## Probable heat shock protein ssa1 (ssa1) in Schizosaccharomyces pombe [Q10265]

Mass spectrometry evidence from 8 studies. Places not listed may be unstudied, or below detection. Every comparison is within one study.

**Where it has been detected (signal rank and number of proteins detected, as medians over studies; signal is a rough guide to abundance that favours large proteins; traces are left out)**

cultured cells [#440 of 1800 (4 studies, 16 to 1300)]

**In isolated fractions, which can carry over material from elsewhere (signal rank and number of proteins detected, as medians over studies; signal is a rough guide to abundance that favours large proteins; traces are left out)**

cultured cells, culture medium [#540 of 2800 (1 study)]

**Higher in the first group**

thiamine (3 h, slp1 repression) vs no thiamine (3 h) [fission yeast p41-nmt1:slp1 cells grown in EMM]: 1.7× (n=4)
thiamine (4 h, slp1 repression) vs 0 h [fission yeast p41-nmt1:slp1 cells grown in EMM]: 2× (n=4)
thiamine (5 h, slp1 repression) vs 0 h [fission yeast p41-nmt1:slp1 cells grown in EMM]: 2.1× (n=4)
thiamine (6 h, slp1 repression) vs 0 h [fission yeast p41-nmt1:slp1 cells grown in EMM]: 2.5× (n=4)
phosphate-free medium for 4 h vs before starvation [Schizosaccharomyces pombe whole-cell lysates]: 2.6×
phosphate-free medium for 8 h vs before starvation [Schizosaccharomyces pombe whole-cell lysates]: 3.6×
phosphate-free medium for 12 h vs before starvation [Schizosaccharomyces pombe whole-cell lysates]: 3.9×
phosphate-free medium for 24 h vs before starvation [Schizosaccharomyces pombe whole-cell lysates]: 4.4×
phosphate starvation for 12 h vs phosphate-replete medium [culture medium of Schizosaccharomyces pombe cells grown in defined synthetic medium for 12 h]: 3.7× (n=3)

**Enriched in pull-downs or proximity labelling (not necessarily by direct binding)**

Ino80-3HA pull-down vs untagged control [anti-HA pull-downs from fission yeast cells]: 5.2× (n=3)
Epe1-GFP pull-down vs untagged control [anti-GFP pull-downs from Schizosaccharomyces pombe cells]: 69× (n=3)